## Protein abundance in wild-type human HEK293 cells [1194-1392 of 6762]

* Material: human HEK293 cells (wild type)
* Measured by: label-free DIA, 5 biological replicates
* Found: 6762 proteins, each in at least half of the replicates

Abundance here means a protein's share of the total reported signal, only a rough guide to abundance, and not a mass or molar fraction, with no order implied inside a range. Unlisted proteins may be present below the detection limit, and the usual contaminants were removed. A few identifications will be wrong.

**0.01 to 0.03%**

| gene | name |
| --- | --- |
| ABCF1 | ATP-binding cassette sub-family F member 1 |
| AGPS | Alkyldihydroxyacetonephosphate synthase, peroxisomal |
| AK6 | Adenylate kinase isoenzyme 6 |
| ALDH5A1 | Succinate-semialdehyde dehydrogenase, mitochondrial |
| ANAPC7 | Anaphase-promoting complex subunit 7 |
| ANXA7 | Annexin A7 |
| AP2M1 | AP-2 complex subunit mu |
| AP3B1 | AP-3 complex subunit beta-1 |
| APEH | Acylamino-acid-releasing enzyme |
| ARCN1 | Coatomer subunit delta |
| ARGLU1 | Arginine and glutamate-rich protein 1 |
| ARPC5L | Actin-related protein 2/3 complex subunit 5-like protein |
| ATP5MF | ATP synthase F(0) complex subunit f, mitochondrial |
| ATPAF1 | ATP synthase mitochondrial F1 complex assembly factor 1 |
| ATXN10 | Ataxin-10 |
| ATXN2L | Ataxin-2-like protein |
| BAG6 | Large proline-rich protein BAG6 |
| BCAT2 | Branched-chain-amino-acid aminotransferase, mitochondrial |
| BCL7A | B-cell CLL/lymphoma 7 protein family member A |
| BMS1 | Ribosome biogenesis protein BMS1 homolog |
| BRD2 | Bromodomain-containing protein 2 |
| BRI3BP | BRI3-binding protein |
| BZW2 | eIF5-mimic protein 1 |
| C11orf98 | Uncharacterized protein C11orf98 |
| CA2 | Carbonic anhydrase 2 |
| CADM1 | Cell adhesion molecule 1 |
| CCDC124 | Coiled-coil domain-containing protein 124 |
| CD81 | CD81 antigen |
| CIRBP | Cold-inducible RNA-binding protein |
| CLGN | Calmegin |
| CLPX | ATP-dependent clpX-like chaperone, mitochondrial |
| CLTB | Clathrin light chain B |
| COPS6 | COP9 signalosome complex subunit 6 |
| CPOX | Oxygen-dependent coproporphyrinogen-III oxidase, mitochondrial |
| CRYZ | Quinone oxidoreductase |
| CSK | Tyrosine-protein kinase CSK |
| CSTF2T | Cleavage stimulation factor subunit 2 tau variant |
| CSTF3 | Cleavage stimulation factor subunit 3 |
| CTSC | Dipeptidyl peptidase 1 |
| CYP51A1 | Lanosterol 14-alpha demethylase |
| DCTN1 | Dynactin subunit 1 |
| DDRGK1 | DDRGK domain-containing protein 1 |
| DSTN | Destrin |
| DYNC1LI1 | Cytoplasmic dynein 1 light intermediate chain 1 |
| EDC4 | Enhancer of mRNA-decapping protein 4 |
| EEF1E1 | Eukaryotic translation elongation factor 1 epsilon-1 |
| EIF2A | Eukaryotic translation initiation factor 2A |
| EIF3H | Eukaryotic translation initiation factor 3 subunit H |
| EIF3M | Eukaryotic translation initiation factor 3 subunit M |
| EIF4A2 | Eukaryotic initiation factor 4A-II |
| EIF4G2 | Eukaryotic translation initiation factor 4 gamma 2 |
| EPB41 | Protein 4.1 |
| EPPK1 | Epiplakin |
| EXOSC1 | Exosome complex component CSL4 |
| EXOSC10 | Exosome complex component 10 |
| EXOSC4 | Exosome complex component RRP41 |
| EXOSC9 | Exosome complex component RRP45 |
| FADS2 | Acyl-CoA 6-desaturase |
| FAF2 | FAS-associated factor 2 |
| FAM162A | Protein FAM162A |
| FAM50A | Protein FAM50A |
| FH | Fumarate hydratase, mitochondrial |
| FKBP1A | Peptidyl-prolyl cis-trans isomerase FKBP1A |
| FKBP2 | Peptidyl-prolyl cis-trans isomerase FKBP2 |
| FXR1 | RNA-binding protein FXR1 |
| GEMIN5 | Gem-associated protein 5 |
| GGCT | Gamma-glutamylcyclotransferase |
| GGH | Gamma-glutamyl hydrolase |
| GNAI2 | Guanine nucleotide-binding protein G(i) subunit alpha-2 |
| GPS1 | COP9 signalosome complex subunit 1 |
| GRB2 | Growth factor receptor-bound protein 2 |
| GSTK1 | Glutathione S-transferase kappa 1 |
| HADH | Hydroxyacyl-coenzyme A dehydrogenase, mitochondrial |
| HAGH | Hydroxyacylglutathione hydrolase, mitochondrial |
| HDLBP | Vigilin |
| HEXA | Beta-hexosaminidase subunit alpha |
| HM13 | Signal peptide peptidase |
| HMGA2 | High mobility group protein HMGI-C |
| HNRNPA1L2 | Heterogeneous nuclear ribonucleoprotein A1-like 2 |
| IDE | Insulin-degrading enzyme |
| IGF2BP3 | Insulin-like growth factor 2 mRNA-binding protein 3 |
| IMPA1 | Inositol monophosphatase 1 |
| IMPDH1 | Inosine-5'-monophosphate dehydrogenase 1 |
| IQGAP1 | Ras GTPase-activating-like protein IQGAP1 |
| ISOC1 | Isochorismatase domain-containing protein 1 |
| IVD | Isovaleryl-CoA dehydrogenase, mitochondrial |
| KHDRBS3 | KH domain-containing, RNA-binding, signal transduction-associated protein 3 |
| KLHDC4 | Kelch domain-containing protein 4 |
| KPNA3 | Importin subunit alpha-4 |
| LANCL1 | Glutathione S-transferase LANCL1 |
| LARP4B | La-related protein 4B |
| LIN7A | Protein lin-7 homolog A |
| LLPH | Protein LLP homolog |
| LRPAP1 | Alpha-2-macroglobulin receptor-associated protein |
| LYN | Tyrosine-protein kinase Lyn |
| MRPL11 | Large ribosomal subunit protein uL11m |
| MRPL17 | Large ribosomal subunit protein bL17m |
| MRPL38 | Large ribosomal subunit protein mL38 |
| MRPL49 | Large ribosomal subunit protein mL49 |
| MRPL53 | Large ribosomal subunit protein mL53 |
| MRPS17 | Small ribosomal subunit protein uS17m |
| MRPS26 | Small ribosomal subunit protein mS26 |
| MRPS28 | Small ribosomal subunit protein bS1m |
| MSH2 | DNA mismatch repair protein Msh2 |
| MTX2 | Metaxin-2 |
| MYCBP | c-Myc-binding protein |
| MYG1 | MYG1 exonuclease |
| NAA50 | N-alpha-acetyltransferase 50 |
| NADK2 | NAD kinase 2, mitochondrial |
| NANS | N-acetylneuraminate-9-phosphate synthase |
| NDUFAF4 | NADH dehydrogenase [ubiquinone] 1 alpha subcomplex assembly factor 4 |
| NDUFS8 | NADH dehydrogenase [ubiquinone] iron-sulfur protein 8, mitochondrial |
| NIBAN2 | Protein Niban 2 |
| NIP7 | 60S ribosome subunit biogenesis protein NIP7 homolog |
| NOC4L | Nucleolar complex protein 4 homolog |
| NOMO1 | BOS complex subunit NOMO1 |
| NUP155 | Nuclear pore complex protein Nup155 |
| NUP35 | Nucleoporin NUP35 |
| NUP37 | Nucleoporin Nup37 |
| OTUB1 | Ubiquitin thioesterase OTUB1 |
| PAK2 | Serine/threonine-protein kinase PAK 2 |
| PCNP | PEST proteolytic signal-containing nuclear protein |
| PDCD11 | Protein RRP5 homolog |
| PDCD2L | Programmed cell death protein 2-like |
| PDCD4 | Programmed cell death protein 4 |
| PDE12 | 2',5'-phosphodiesterase 12 |
| PGP | Glycerol-3-phosphate phosphatase |
| PITHD1 | PITH domain-containing protein 1 |
| PNPT1 | Polyribonucleotide nucleotidyltransferase 1, mitochondrial |
| POLDIP3 | Polymerase delta-interacting protein 3 |
| POLR1C | DNA-directed RNA polymerases I and III subunit RPAC1 |
| POLR1D | DNA-directed RNA polymerases I and III subunit RPAC2 |
| POLR2A | DNA-directed RNA polymerase II subunit RPB1 |
| POLR2B | DNA-directed RNA polymerase II subunit RPB2 |
| POLR2I | DNA-directed RNA polymerase II subunit RPB9 |
| PREB | Guanine nucleotide-exchange factor SEC12 |
| PRPF4 | U4/U6 small nuclear ribonucleoprotein Prp4 |
| PSMB3 | Proteasome subunit beta type-3 |
| PSMB7 | Proteasome subunit beta type-7 |
| PSMD12 | 26S proteasome non-ATPase regulatory subunit 12 |
| PSMD7 | 26S proteasome non-ATPase regulatory subunit 7 |
| PTCD3 | Small ribosomal subunit protein mS39 |
| PTK7 | Inactive tyrosine-protein kinase 7 |
| PTMS | Parathymosin |
| PWP1 | Periodic tryptophan protein 1 homolog |
| PWP2 | Periodic tryptophan protein 2 homolog |
| QKI | KH domain-containing RNA-binding protein QKI |
| RAB35 | Ras-related protein Rab-35 |
| RABL6 | Rab-like protein 6 |
| RAD21 | Double-strand-break repair protein rad21 homolog |
| RANBP2 | E3 SUMO-protein ligase RanBP2 |
| RAP1BL/RAP1B | Ras-related protein Rap-1b-like protein |
| RBM10 | RNA-binding protein 10 |
| RNASEH2A | Ribonuclease H2 subunit A |
| RPA1 | Replication protein A 70 kDa DNA-binding subunit |
| RPL7L1 | Ribosomal protein uL30-like |
| RPRD1B | Regulation of nuclear pre-mRNA domain-containing protein 1B |
| S100A11 | Protein S100-A11 |
| SAMM50 | Sorting and assembly machinery component 50 homolog |
| SCAMP2 | Secretory carrier-associated membrane protein 2 |
| SCO1 | Protein SCO1 homolog, mitochondrial |
| SCO2 | Protein SCO2 homolog, mitochondrial |
| SEC13 | Protein SEC13 homolog |
| SEC61A1 | Protein transport protein Sec61 subunit alpha isoform 1 |
| SEC61B | Protein transport protein Sec61 subunit beta |
| SEPHS1 | Selenide, water dikinase 1 |
| SEPTIN9 | Septin-9 |
| SF3B4 | Splicing factor 3B subunit 4 |
| SMARCB1 | SWI/SNF-related matrix-associated actin-dependent regulator of chromatin subfamily B member 1 |
| SNRPE | Small nuclear ribonucleoprotein E |
| SORD | Sorbitol dehydrogenase |
| SRI | Sorcin |
| SRP68 | Signal recognition particle subunit SRP68 |
| SRPRA | Signal recognition particle receptor subunit alpha |
| SRSF5 | Serine/arginine-rich splicing factor 5 |
| SYPL1 | Synaptophysin-like protein 1 |
| TACO1 | Translational activator of cytochrome c oxidase 1 |
| TES | Testin |
| TMEM97 | Sigma intracellular receptor 2 |
| TOMM40 | Mitochondrial import receptor subunit TOM40 homolog |
| TP53BP1 | TP53-binding protein 1 |
| TPP2 | Tripeptidyl-peptidase 2 |
| TRAPPC3 | Trafficking protein particle complex subunit 3 |
| TTC1 | Tetratricopeptide repeat protein 1 |
| TWSG1 | Twisted gastrulation protein homolog 1 |
| TXLNA | Alpha-taxilin |
| TYMS | Thymidylate synthase |
| UBAP2L | Ubiquitin-associated protein 2-like |
| UBE2K | Ubiquitin-conjugating enzyme E2 K |
| UBE2S | Ubiquitin-conjugating enzyme E2 S |
| UBL4A | Ubiquitin-like protein 4A |
| UBL5 | Ubiquitin-like protein 5 |
| UBQLN2 | Ubiquilin-2 |
| UTP18 | U3 small nucleolar RNA-associated protein 18 homolog |
| VAMP3 | Vesicle-associated membrane protein 3 |
| VPS29 | Vacuolar protein sorting-associated protein 29 |
| WDR3 | WD repeat-containing protein 3 |
| XPNPEP3 | Xaa-Pro aminopeptidase 3 |
| ZNF106 | Zinc finger protein 106 |